Drosophila melanogaster sub Kinesin-like protein subito [Q9V877]

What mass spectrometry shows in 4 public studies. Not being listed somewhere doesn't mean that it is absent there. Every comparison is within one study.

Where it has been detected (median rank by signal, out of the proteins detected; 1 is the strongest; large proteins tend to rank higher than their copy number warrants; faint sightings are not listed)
- preblastoderm embryo extract [#1400 of 2500 (1 study)]

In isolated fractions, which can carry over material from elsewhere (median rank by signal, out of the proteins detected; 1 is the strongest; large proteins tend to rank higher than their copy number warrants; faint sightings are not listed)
- embryo, nucleus [#1000 of 3600 (1 study)]

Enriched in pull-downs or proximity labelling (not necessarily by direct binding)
- NTAP-Ph pull-down vs mock pull-down — anti-protein A pull-downs from cryo-milled Drosophila melanogaster embryos — 3.5-fold (n=3)
- hangover-GFP anti-GFP IP vs untagged control anti-GFP IP — nuclear extracts of Drosophila S2 cells — quantified only in hangover-GFP IP (n=3)